ANKRD52 (Serine/threonine-protein phosphatase 6 regulatory ankyrin repeat subunit C), Homo sapiens

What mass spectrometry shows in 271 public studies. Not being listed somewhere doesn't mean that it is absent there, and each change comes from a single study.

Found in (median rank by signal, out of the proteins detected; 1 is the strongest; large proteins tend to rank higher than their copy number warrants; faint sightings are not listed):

* placenta barrier model [rank 1700 of 7000 (1 study)]
* SaOS-2 cells [rank 2100 of 7000 (1 study)]
* MNT-1 cells [rank 2100 of 5800 (2 studies, 760 to 3300)]
* 1321N1 cells [rank 2800 of 11000 (1 study)]
* NCI-H1975 cells [rank 2600 of 7900 (1 study)]
* melanoma cells [rank 2600 of 7400 (1 study)]
* LM3 cells [rank 2200 of 5300 (1 study)]
* prostate cancer cells [rank 2800 of 8400 (2 studies, 200 to 5300)]
* LPS141 cells [rank 2800 of 8200 (1 study)]
* BLM cells [rank 2700 of 7700 (1 study)]
* SK-MEL-147 cells [rank 2800 of 8000 (1 study)]
* A549 cells (Homo sapiens with Influenza B virus) [rank 2300 of 5300 (1 study)]
* K029A cells [rank 2700 of 6600 (1 study)]
* THP-1 macrophages (Homo sapiens with Vaccinia virus) [rank 2800 of 7200 (1 study)]
* kidney tubular epithelial cells [rank 3200 of 9200 (1 study)]
* SK-MEL-2 cells [rank 3000 of 8000 (1 study)]
* RKO cells [rank 2900 of 7200 (2 studies, 2700 to 3100)]
* OV81.2 cells [rank 2900 of 7200 (1 study)]
* ovarian clear cell carcinoma cells [rank 2700 of 6100 (1 study)]
* HUVEC-CS cells [rank 2700 of 5900 (1 study)]
* H4 cells [rank 2600 of 5100 (1 study)]
* cultured breast cell line [rank 3000 of 6900 (1 study)]
* Huh7 cells (Homo sapiens with MERS coronavirus) [rank 3000 of 6900 (1 study)]
* A549 cells (Homo sapiens with Simian adenovirus Y25 with Severe acute respiratory syndrome coronavirus 2) [rank 2900 of 6400 (1 study)]
* Flp-In 293 cells [rank 3200 of 7700 (1 study)]
* cancer cell lines [rank 3100 of 7300 (1 study)]
* THP-1 macrophages [rank 3100 of 7100 (1 study)]
* MDA-MB-468 cells [rank 3300 of 8200 (2 studies, 3200 to 3500)]
* cholangiocytes [rank 3200 of 7500 (1 study)]
* Panc 10.05 cells [rank 2700 of 5500 (1 study)]
* dermal fibroblasts [rank 3200 of 7500 (2 studies, 1300 to 5200)]
* UM-UC-3 cells [rank 2700 of 5200 (1 study)]
* U-87 MG cells [rank 3400 of 7900 (2 studies, 3100 to 3700)]
* NCI-H2030 cells [rank 3400 of 7900 (1 study)]
* skeletal muscle fibers [rank 2200 of 3200 (1 study)]
* Huh7 cells [rank 3500 of 7900 (6 studies, 2900 to 5000)]
* sperm [rank 2800 of 5000 (1 study)]
* A375 cells [rank 3400 of 7100 (6 studies, 2400 to 5500)]
* U2OS cells [rank 3500 of 7400 (9 studies, middle half 2700 to 3900)]
* SUM159PT cells [rank 3200 of 6400 (3 studies, 3100 to 4600)]
* Flp-In T-REx 293 cells [rank 3700 of 8300 (1 study)]
* HEK293 Flp-In cells [rank 3800 of 8400 (1 study)]
* Huh7 cells (Homo sapiens with Severe acute respiratory syndrome coronavirus 2) [rank 3600 of 7600 (1 study)]
* glioblastoma cells [rank 3900 of 8700 (2 studies, 3800 to 4000)]
* Jurkat cells [rank 3700 of 7700 (5 studies, 2600 to 5600)]
* LS1034 cells [rank 3700 of 7900 (1 study)]
* LNCaP cells [rank 4000 of 8800 (1 study)]
* MCF7 cells [rank 3500 of 6900 (15 studies, middle half 2800 to 4000)]
* SK-BR-3 cells [rank 3200 of 5600 (1 study)]
* RC-K8 cells [rank 3800 of 7800 (1 study)]
* NCI-H660 cells [rank 4200 of 9500 (1 study)]
* D283 Med cells [rank 4300 of 9600 (1 study)]
* umbilical vein endothelial cells [rank 3500 of 6500 (1 study)]
* TIG-3 cells [rank 3600 of 6700 (1 study)]
* A-498 cells [rank 3800 of 7400 (1 study)]
* GAMG cells [rank 3800 of 7400 (1 study)]
* RD cells [rank 3800 of 7700 (2 studies, 3400 to 4300)]
* MDA-MB-231-LM2 cells [rank 3300 of 5600 (1 study)]
* MCF7 and T47D cells [rank 3800 of 7400 (1 study)]
* HEK293 cells [rank 3800 of 7500 (21 studies, middle half 3400 to 4700)]
* fibroblasts [rank 3800 of 7300 (1 study)]
* BT-474 cells [rank 3500 of 6100 (3 studies, 3400 to 5400)]
* LS180 cells [rank 4600 of 11000 (1 study)]
* HMC3 cells [rank 4000 of 8200 (1 study)]
* osteoblasts [rank 3700 of 7100 (1 study)]
* Mast97 cells [rank 4200 of 8700 (1 study)]
* Ewing sarcoma cells [rank 3800 of 7300 (1 study)]
* iPSC-derived astrocytes [rank 3700 of 6900 (2 studies, 3700 to 3800)]
* MD55A3 cells [rank 3900 of 7700 (1 study)]
* mesenchymal stem cells [rank 3900 of 7500 (1 study)]
* MCF10A cells [rank 3900 of 7400 (3 studies, 3700 to 5800)]
* 293T cells (Homo sapiens with Severe acute respiratory syndrome coronavirus 2) [rank 3900 of 7600 (1 study)]
* K562 cells [rank 3800 of 7000 (11 studies, middle half 3100 to 4200)]
* 293T cells [rank 3900 of 7600 (1 study)]
* A431 cells [rank 4000 of 8000 (2 studies, 2900 to 5200)]
* QBI-293 cells [rank 3800 of 7000 (1 study)]
* HPNE cells [rank 3200 of 4900 (1 study)]
* SKOV3-IP1 cells [rank 3600 of 6300 (1 study)]
* fibroblasts (Homo sapiens with Murine respirovirus) [rank 3900 of 7300 (1 study)]
* Hs 578T cells [rank 3400 of 5500 (1 study)]
* Huh7 cells (Homo sapiens with SARS coronavirus) [rank 3700 of 6500 (1 study)]
* MFM223 and MDA-MB-231 cells [rank 3800 of 6900 (1 study)]
* iPSC-derived astrocytes (Homo sapiens with JC polyomavirus) [rank 4000 of 7600 (1 study)]
* HCT116 cells [rank 4300 of 8800 (4 studies, 3200 to 5600)]
* HEK293A cells [rank 3000 of 4400 (1 study)]
* hTERT RPE-1 cells [rank 4100 of 7800 (2 studies, 3700 to 4400)]
* MAST109 cells [rank 4300 of 8700 (1 study)]
* iPSC-derived endothelial cells [rank 3800 of 6700 (1 study)]
* HT-29 cells [rank 4000 of 7500 (3 studies, 2200 to 5700)]
* pancreatic cancer cells [rank 3700 of 6300 (1 study)]
* HT-1080 cells [rank 4300 of 8500 (2 studies, 4300 to 4400)]
* SW620 cells [rank 3900 of 6800 (3 studies, 3800 to 5500)]
* NB1 cells [rank 4300 of 8300 (2 studies, 3200 to 5400)]
* bone marrow mesenchymal stem cells [rank 4000 of 7100 (1 study)]
* 22Rv1 cells [rank 3900 of 6600 (2 studies, 3600 to 4100)]
* OVCAR-3 cells [rank 4400 of 8700 (2 studies)]
* HEL cells [rank 3500 of 5500 (1 study)]
* giant cell tumor of bone cells [rank 4000 of 7000 (1 study)]
* lymphoma cell lines [rank 4600 of 9100 (1 study)]
* T-ALL cells [rank 4100 of 7500 (1 study)]
* SK-MEL-28 cells [rank 5000 of 11000 (1 study)]
* HaCaT cells [rank 4600 of 9000 (2 studies, 3600 to 5500)]
* glioma stem cells [rank 4500 of 8500 (2 studies, 4100 to 4800)]
* A549 cells [rank 4200 of 7500 (11 studies, middle half 3900 to 4600)]
* lentoid bodies [rank 4500 of 8700 (1 study)]
* MelJuSo cells [rank 4000 of 6700 (1 study)]
* T-REx-293 cells [rank 4100 of 7100 (2 studies, 3400 to 4900)]
* T47D cells [rank 3900 of 6200 (2 studies, 3400 to 4300)]
* SH-SY5Y cells [rank 4700 of 9000 (6 studies, 3800 to 5700)]
* A549-ACE2 cells (Homo sapiens with Severe acute respiratory syndrome-related coronavirus) [rank 3700 of 5700 (1 study)]
* HepG2 cells [rank 4400 of 7700 (6 studies, 1500 to 5900)]
* LM2 cells [rank 4300 of 7400 (1 study)]
* A549-ACE2 cells (Homo sapiens with Severe acute respiratory syndrome coronavirus 2) [rank 3900 of 6000 (2 studies, 3700 to 4100)]
* PC-3 cells [rank 4400 of 7500 (3 studies, 3500 to 4600)]
* SCaBER cells [rank 3700 of 5400 (1 study)]
* fibroblasts (Homo sapiens with human cytomegalovirus) [rank 4100 of 6600 (1 study)]
* OCI-Ly1 cells [rank 4500 of 7900 (1 study)]
* PSN1 cells [rank 4800 of 8900 (1 study)]
* GSC456 glioblastoma stem cells [rank 4300 of 7000 (1 study)]
* MDA-MB-231 cells [rank 4200 of 6700 (8 studies, middle half 3600 to 4800)]
* Ramos cells [rank 4200 of 6800 (1 study)]
* IMR-90 cells [rank 4500 of 7500 (1 study)]
* HAP1 cells [rank 4500 of 7600 (3 studies, 4500 to 4700)]
* OV231 cells [rank 4400 of 7200 (1 study)]
* KM12C cells [rank 4300 of 6800 (1 study)]
* osteosarcoma cells [rank 4400 of 7100 (1 study)]
* A549-ACE2 cells [rank 4100 of 6000 (2 studies, 3900 to 4200)]
* iPSC-derived myoblasts [rank 4000 of 5700 (1 study)]
* HEK293T cells [rank 4500 of 7300 (12 studies, middle half 4100 to 4800)]
* H460 cells [rank 4300 of 6500 (1 study)]
* HFFF2 cells (Homo sapiens with Human betaherpesvirus 5) [rank 4400 of 6800 (1 study)]
* liver endothelial cells [rank 5000 of 8400 (1 study)]
* MEL202 R625G-DEG cells [rank 4800 of 7900 (1 study)]
* MM.1S cells [rank 5000 of 8300 (1 study)]
* KM12 cells [rank 4500 of 6700 (1 study)]
* HUVEC [rank 5100 of 8900 (2 studies, 5000 to 5300)]
* blood outgrowth endothelial cells [rank 5000 of 8300 (1 study)]
* KCNR cells [rank 5200 of 8700 (1 study)]
* renal proximal tubular epithelial cells (Homo sapiens with BK polyomavirus) [rank 4800 of 7500 (1 study)]
* BE(2)-C cells [rank 4800 of 7400 (1 study)]
* SW480 cells [rank 5000 of 7900 (3 studies, 3600 to 5400)]
* SW1990 cells [rank 4700 of 7000 (1 study)]
* HMy2.C1R cells [rank 4900 of 7700 (1 study)]
* NCI-H1568 cells [rank 4700 of 7200 (1 study)]
* WM239A cells [rank 4800 of 7200 (1 study)]
* brain endothelial cells [rank 5200 of 8500 (1 study)]
* A2780 cells [rank 4900 of 7600 (2 studies, 4600 to 5300)]
* NALM-6 cells [rank 5100 of 8100 (1 study)]
* induced pluripotent stem cells [rank 5100 of 8000 (4 studies, 4200 to 6300)]
* MIA PaCa-2 cells [rank 5000 of 7800 (2 studies, 4800 to 5300)]
* renal proximal tubular epithelial cells [rank 5000 of 7500 (1 study)]
* aortic endothelial cells [rank 5300 of 8600 (1 study)]
* HFFF-TERT fibroblasts (Homo sapiens with Human betaherpesvirus 5) [rank 5100 of 7800 (1 study)]
* lung endothelial cells [rank 5300 of 8500 (1 study)]
* kidney endothelial cells [rank 5300 of 8500 (1 study)]
* THP-1 cells [rank 4900 of 7100 (1 study)]
* JJN-3 cells [rank 5400 of 8400 (1 study)]
* iPSC-derived macrophages [rank 5700 of 9100 (1 study)]
* PANC-1 cells [rank 5300 of 7800 (3 studies, 3700 to 5500)]
* SEM cells [rank 5400 of 8100 (1 study)]
* SW1463 cells [rank 5600 of 8600 (1 study)]
* SNU-C5 cells [rank 5500 of 8000 (1 study)]
* BT-20 cells [rank 5500 of 8100 (1 study)]
* cardiac endothelial cells [rank 5700 of 8400 (1 study)]
* A549 cells (Homo sapiens with Influenza A virus) [rank 5900 of 8800 (2 studies, 5400 to 6300)]
* SNU-C5 cells (Homo sapiens with Escherichia coli) [rank 6000 of 9100 (1 study)]
* foreskin fibroblasts [rank 6100 of 9000 (1 study)]

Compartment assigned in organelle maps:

* cytosol [U2OS cells, HEK293 cells, SGBS preadipocytes]
* microtubule cytoskeleton [HEK293 cells]

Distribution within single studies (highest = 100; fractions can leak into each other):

* RKO cells 100, HT-29 cells 56, induced pluripotent stem cells 33
* Panc 10.05 cells 100, PANC-1 cells 50, SW1990 cells 28, MIA PaCa-2 cells 23, down to AsPC-1 cells 7

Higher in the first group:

* human 22Rv1 prostate cancer cells vs human RWPE-1 benign prostate epithelial cells | 22Rv1 prostate cancer cells vs benign RWPE-1 cells, both in MEM | 1.7× (n=3)
* adrenal gland tissue from children | adrenocortical tumour vs normal adrenal tissue | 2.7× (n=32)
* primary B cells isolated from human peripheral blood and cultured | EBV infection (2 days) vs uninfected | 3.2× (n=3)
* primary B cells isolated from human peripheral blood and cultured | EBV infection (4 days) vs uninfected | 3.8× (n=3)
* primary B cells isolated from human peripheral blood and cultured | EBV infection (7 days) vs uninfected | 3.1× (n=3)
* primary B cells isolated from human peripheral blood and cultured | EBV infection (14 days) vs uninfected | 2.6× (n=3)
* primary B cells isolated from human peripheral blood and cultured | EBV infection (28 days) vs uninfected | 2.9× (n=3)
* human BT-20 breast cancer cells | CD44 siRNA knockdown vs control | 1.6× (n=3)
* human clear cell renal cell carcinoma (ccRCC) cell line cells | STBD1 siRNA knockdown vs control siRNA | 1.6× (n=3)
* human HCCLM3 hepatocellular carcinoma cells | TGFB1 (10 ng/mL, 48 h) vs untreated | 1.7× (n=3)
* human HCT116 colorectal cancer cells | BRG1 knockout after 8 months vs early time point | 1.6× (n=2)
* human Hs578T breast cancer cells | CD44 siRNA knockdown vs control | 1.4× (n=3)
* day-12 induced neurons derived from human H9 embryonic stem cells | ATG12 knockout vs wild type | 1.4× (n=3)
* human iPSC-derived endothelial cells vs human induced pluripotent stem cells | iPSC-derived endothelial cells (day 21) vs undifferentiated iPSCs | 4.4× (n=3)
* human induced pluripotent stem cells differentiated into keratinocytes in culture | day 17 of differentiation vs day 0 | 3.2× (n=5)
* human LM3 hepatocellular carcinoma cells | MALAT1 knockdown vs negative control | 1.6× (n=3)
* human LN-229 glioblastoma cells stably expressing shRNA | HOTAIRM1 shRNA knockdown vs non-target shRNA | 2.8× (n=4)
* IL-2 expanded human MAIT cells isolated from blood and cultured | stimulation (anti-CD3/CD28, IL-12, IL-18, 18 h) vs IL-2 only | 1.7× (n=4)
* human NB1 neuroblastoma cells | ALKAL2 (24 h) vs untreated | 1.3× (n=2)
* human PC3 prostate cancer cells vs human RWPE-1 benign prostate epithelial cells | PC3 prostate cancer cells vs benign RWPE-1 cells, both in MEM | 2.6× (n=3)
* human RPE1 cells arrested in G1 with palbociclib | palbociclib alone (enlarged) vs palbociclib plus Torin1 for 6 days | 1.4× (n=3)
* human VCaP prostate cancer cells after 2 days in hormone-deprived medium | 1 nM R1881 for 28 h vs DMSO | 1.6× (n=3)

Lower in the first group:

* human 1BR3-hTERT immortalized fibroblasts | 6 Gy irradiation (48 h) vs untreated, in PBRM1 knockout cells | 1.5× (n=2)
* human A549 cells | PR8 wild-type influenza A virus infection vs mock | 3.1× (n=6)
* human A549 cells | PR8 virus with NS1 F103/M106 infection vs mock | 2.2× (n=6)
* cultured human cells (FamC set) | Torin vs DMSO | 1.9× (n=4)
* cultured human cells (FamB set) | Torin vs DMSO | 1.7× (n=4)
* cultured human cells (FamB set) | Torin plus CK2 inhibitor vs Torin alone | 1.3× (n=4)
* human cultured cells | cysteine vs untreated | 1.9× (n=3)
* embryoid bodies differentiated from human hi12 iPSCs vs human hi12 induced pluripotent stem cells | embryoid bodies vs iPSCs | 1.6× (n=3)
* human EW-22 Ewing sarcoma cells with doxycycline-inducible EWSR1-FLI1 shRNA | doxycycline-induced EWSR1-FLI1 knockdown vs untreated | 1.7× (n=3)
* patient-derived GNS166 glioma stem cells cultured as adherent neural stem cell cultures | 5 µM FRB44 vs untreated | 2.7× (n=4)
* patient-derived GNS166 glioma stem cells cultured as adherent neural stem cell cultures | 5 µM FRB56 vs untreated | 2.9× (n=4)
* human HCT-116 colon cancer cells | CB039 (24 h) vs DMSO | 1.9× (n=4)
* human HCT-116 colon cancer cells | CB093 (24 h) vs DMSO | 1.7× (n=4)
* human HCT116 cells | indisulam (24 h) vs DMSO | 3.1× (n=6)
* human HEK293 cells | BI03058451 (1 µM, 24 h) vs DMSO | 1.6× (n=3)
* human HEK293 cells | cycloheximide (100 µg/ml, 24 h) vs DMSO | 1.5× (n=3)
* human HEK293 cells | CC-885 (1 µM, 24 h) vs DMSO | 1.5× (n=3)
* human HEK293 wild-type cells | hypoxia (1% O2, 1 week) vs normoxia (21% O2) | 4.1× (n=3)
* human HEK cells with inducible His-tagged SPG7 | doxycycline-induced SPG7 E409Q vs uninduced (DMSO) | 2× (n=5)
* human HEK293T cells | chronic heat stress 39 °C for 1 day vs 37 °C, Hsp90α knockout | 2.8× (n=3)
* human HEK293T cells | chronic heat stress 39 °C for 1 day vs 37 °C, Hsp90β knockout | 2.1× (n=3)
* human HEK293T cells | NDUFB10 knockout vs wild type | 1.6× (n=3)
* human HEK293T cells | miR-34a vs negative control siRNA | 1.5× (n=5)
* human HEK293T cells | abasic-modified miR-34a vs negative control siRNA | 1.5× (n=5)
* human HMC3 microglial cells | narciclasine (24 h) vs DMSO | 2.2× (n=3)
* human HMC3 microglial cells | Torin2 (24 h) vs DMSO | 2.5× (n=3)
* human HT-1080 cells | PSTK knockout vs wild type | 1.7× (n=5)
* human HT-1080 cells | PSTK knockout vs wild type, both treated with BSO | quantified only in wild type + BSO (n=5)
* human HT29 colorectal cancer cells | PHD2 and GSTP1 double knockout vs control | 2× (n=3)
* human Huh7.5 hepatoma cells transduced with lentivirus | Zika virus infection vs mock, in empty-vector control cells | 2.9× (n=4)
* proliferative early-passage human IMR90 lung fibroblasts | DMAG-17 (3 days) vs untreated | 2.5× (n=3)
* proliferative early-passage human IMR90 lung fibroblasts | serum starvation (0.01% FBS, 1 day) vs complete medium | 1.7× (n=3)
* induced hepatocytes differentiated from human iPSCs in culture vs human induced pluripotent stem cells | induced hepatocytes vs iPSCs, both control | quantified only in iPSC control (n=5)
* H9 human embryonic stem cells differentiating into induced neurons by NGN2 induction | day 1 vs day 0 of neuronal differentiation | 1.3× (n=2)
* H9 human embryonic stem cells differentiating into induced neurons by NGN2 induction | day 2 vs day 0 of neuronal differentiation | 1.5× (n=2)
* H9 human embryonic stem cells differentiating into induced neurons by NGN2 induction | day 4 vs day 0 of neuronal differentiation | 1.5× (n=2)
* H9 human embryonic stem cells differentiating into induced neurons by NGN2 induction | day 6 vs day 0 of neuronal differentiation | 1.6× (n=2)
* H9 human embryonic stem cells differentiating into induced neurons by NGN2 induction | day 12 vs day 0 of neuronal differentiation | 1.5× (n=2)
* human iPSC-derived cells carrying doxycycline-inducible NGN2, cultured feeder-free | day 7 of neuronal induction vs undifferentiated iPSCs | quantified only in iPSC (n=3)
* human induced pluripotent stem cells 201B7 vs human dermal fibroblasts HDF1388 in culture | iPSC 201B7 vs parental dermal fibroblasts | 1.5× (n=3)
* human KOLF2.1J iPSCs differentiated into neurons in culture | day 3 of neuronal differentiation vs undifferentiated iPSCs | 1.5× (n=5)
* human KOLF2.1J iPSCs differentiated into neurons in culture | day 7 of neuronal differentiation vs undifferentiated iPSCs | 2.8× (n=5)
* human KOLF2.1J iPSCs differentiated into neurons in culture | day 10 of neuronal differentiation vs undifferentiated iPSCs | 3.6× (n=5)
* human KOLF2.1J iPSCs differentiated into neurons in culture | day 14 of neuronal differentiation vs undifferentiated iPSCs | 3.7× (n=5)
* human KOLF2.1J iPSCs differentiated into neurons in culture | day 21 of neuronal differentiation vs undifferentiated iPSCs | 2.1× (n=5)
* human Ff-I01 iPSCs differentiated into hepatocyte-like cells in 2D culture | day 4 of differentiation vs day 0 iPSCs | 1.9× (n=2)
* human Ff-I01 iPSCs differentiated into hepatocyte-like cells in 2D culture | day 7 of differentiation vs day 0 iPSCs | 2.5× (n=3)
* human Ff-I01 iPSCs differentiated into hepatocyte-like cells in 2D culture | day 9 of differentiation vs day 0 iPSCs | 1.9× (n=3)
* human Ff-I01 iPSCs differentiated into hepatocyte-like cells in 2D culture | day 11 of differentiation vs day 0 iPSCs | 1.7× (n=3); this study has 3 more such comparisons
* human K029A melanoma cells | chronic BRAF-inhibitor resistant vs parental, both DMSO-treated | 1.5× (n=3)
* immortalized human KM155C25 skeletal muscle satellite cells | differentiation day 1 (24 h) vs proliferating myoblasts (day -1) | 1.5× (n=3)
* human LNCaP cells | compound T (48 h) vs DMSO | 3× (n=3)
* human MCF7 breast cancer cells | STARD7 shRNA knockdown vs control shRNA | 1.8× (n=3)
* human MDA-MB-231 triple-negative breast cancer cells | cisplatin-resistant vs cisplatin-sensitive | 2.5× (n=3)
* human MDA-MB-231 triple-negative breast cancer cells | radioresistant vs parental (radiosensitive) | 2.4× (n=3)
* human MIA PaCa-2 pancreatic cancer cells | JPH203 vs untreated | 1.4× (n=3)
* human NB1 neuroblastoma cells | ALKAL2 with lorlatinib vs ALKAL2 alone, 24 h | 2.2× (n=2)
* human NCI-H1944 lung adenocarcinoma cells | IFN-γ (48 h) vs no IFN-γ, both with negative control siRNA | 1.8× (n=3)
* human NCI-H1944 lung adenocarcinoma cells | IFN-γ (48 h) vs no IFN-γ, both with PTP4A1 siRNA | 1.4× (n=3)
* human PANC-1 pancreatic cancer cells | RMC-7977 (168 h) vs DMSO | 1.7× (n=3)
* human PaTu-8902 pancreatic cancer cells | 500 nM brequinar (7 days) vs DMSO | 1.9× (n=3)
* human PaTu-8902 pancreatic cancer cells | 5 uM brequinar (7 days) vs DMSO | 2.1× (n=3)
* human PaTu-8988T pancreatic cancer cells | 5 uM brequinar (24 h) vs DMSO | 1.8× (n=3)
* human PC3 cells | compound T (48 h) vs DMSO | 3.5× (n=3)
* human ReNcell neural stem cells differentiated into neurons | day 3 vs day 0 of neuronal induction, 2D culture | 1.7× (n=2)
* human ReNcell neural stem cells differentiated into neurons | day 8 vs day 0 of neuronal induction, 2D culture | 1.7× (n=2)
* human ReNcell neural stem cells differentiated into neurons | day 18 vs day 0 of neuronal induction, 3D culture | 1.6× (n=2)
* in vitro differentiated human SGBS adipocytes | 10 µM TBBPA vs DMSO (8 days) | 1.6× (n=4)
* human SW1222 colorectal cancer cells | hypoxia vs normoxia, both at pH 7.4 | 1.6× (n=3)
* PMA-differentiated human THP-1 macrophages | MVA infection (12 h) vs mock-infected (12 h) | 1.6× (n=2)
* human U251 glioblastoma cells | 10 µM L41 (72 h) vs untreated | 1.7× (n=3)

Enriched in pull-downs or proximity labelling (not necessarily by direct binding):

* anti-FLAG pull-downs from human BT-12 atypical teratoid rhabdoid tumor cells | 3xFLAG-AMBRA1 pull-down vs 3xFLAG alone, both with pevonedistat | 2× (n=5)
* anti-FLAG pull-downs from human BT-16 atypical teratoid rhabdoid tumor cells | 3xFLAG-AMBRA1 pull-down vs 3xFLAG alone, both with pevonedistat | 3.4× (n=5)
* anti-FLAG pull-downs from human CHLA-266 atypical teratoid rhabdoid tumor cells | 3xFLAG-AMBRA1 pull-down vs 3xFLAG alone, both with pevonedistat | 2.1× (n=5)
* anti-V5 pull-downs from human COV318 ovarian cancer cells | V5-CT45 pull-down vs V5 alone | quantified only in COV318 V5-CT45 (n=3)
* streptavidin pull-downs of biotinylated proteins from human cells with doxycycline-inducible TurboID fusions | RAF1 catalytic domain-TurboID vs GFP-TurboID, both in full medium | 2.3× (n=3)
* streptavidin pull-downs of biotinylated proteins from human cells with doxycycline-inducible TurboID fusions | RAF1 catalytic domain-TurboID vs GFP-TurboID, both serum starved for 20 h | 2.7× (n=3)
* streptavidin pull-downs of biotinylated proteins from human cells with doxycycline-inducible TurboID fusions | RAF1 catalytic domain-TurboID vs GFP-TurboID, both amino acid starved for 30 min | 3× (n=3)
* anti-HA pull-downs from human cultured cells arrested in mitosis with nocodazole and treated with BI-2536 | PLK1-3HA pull-down vs control pull-down | 15× (n=6)
* anti-V5 pull-downs from native lysates of human HEK293 cells transfected with EGFP or FIH-V5 | FIH-V5 pull-down vs EGFP control, native lysis | quantified only in FIH-V5 bait (n=4)
* streptavidin pull-downs of biotinylated proteins from human HEK293 Flp-In T-REx cells carrying BirA*-FLAG-HDLBP | BirA*-FLAG-HDLBP induced (doxycycline) vs uninduced, both with biotin | quantified only in HDLBP BioID (n=2)
* proximity-labelled proteins in human Flp-In T-REx 293 UPF3B knockout cells | TurboID-UPF3B wild type vs TurboID control | quantified only in UPF3B wild type (n=3)
* streptavidin pull-downs of biotinylated proteins from human HEK293 DPP9 knockout Flp-In T-REx cells | HA-miniTurboID-DPP9 S730A pull-down vs cells without bait, both with thapsigargin | quantified only in mTB-DPP9 S730A bait (n=2)
* endogenous immunopurifications from human HEK293A cells | YAP1 antibody IP in parental cells vs YAP1 antibody IP in YAP1 knockout cells | quantified only in YAP1 IP (n=3)
* streptavidin pull-downs of biotinylated proteins from human HEK293 Flp-In cells expressing TurboID-RNF10 vs streptavidin pull-downs of biotinylated proteins from human HEK293 Flp-In cells expressing TurboID-eGFP | TurboID-RNF10 (24 h) pull-down vs TurboID-eGFP (6 h induction) pull-down | 2.1× (n=3)
* Strep affinity pull-downs from human HEK293T cells | TwinStrep-AMPK alpha1 pull-down vs vector control pull-down | 14× (n=3)
* streptavidin pull-downs from human HEK293T cells transiently expressing BirA* fusion proteins | BirA*-LSD1 pull-down vs BirA*-NLS | quantified only in LSD1 bait (n=3)
* streptavidin pull-downs from human HEK293T cells transiently expressing BirA* fusion proteins | BirA*-PHF21A pull-down vs BirA*-NLS | quantified only in PHF21A bait (n=3)
* anti-GFP pull-downs from human HEK293T cells transiently expressing GFP-fusion proteins | GFP-TRIB3 pull-down vs GFP alone | quantified only in TRIB3 WT (n=3)
* anti-GFP pull-downs from human HEK293T cells transiently expressing GFP-fusion proteins | GFP-TRIB3 C-terminal deletion pull-down vs GFP alone | quantified only in TRIB3 dC (n=3)
* anti-V5 pull-downs from human OVCAR5 ovarian cancer cells | V5-CT45 pull-down vs V5 alone | quantified only in OVCAR5 V5-CT45 (n=3)
* anti-FLAG pull-downs from human SW620 colon cancer cells | Flag-Tet2CD pull-down vs empty vector pull-down | quantified only in SW620 Tet2CD (n=3, technical repeats)
* streptavidin pull-downs of biotinylated proteins from human umbilical vein endothelial cells (HUVEC) | Rab3b-APEX2 pull-down vs NES-APEX2 pull-down | quantified only in Rab3b-APEX2 (n=3)

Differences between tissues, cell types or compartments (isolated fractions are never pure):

* human neural stem cells | nucleus vs cytosol | 1.7× lower (n=4)
* Homo sapiens | RKO cells vs iPSCs | 3× higher (n=3)

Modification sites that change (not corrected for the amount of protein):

* S1028 phosphorylation (Q8NB46): human PANC-1 pancreatic carcinoma cells | vvDD-IL2 vaccinia virus infection vs mock | 2.2× lower (n=4)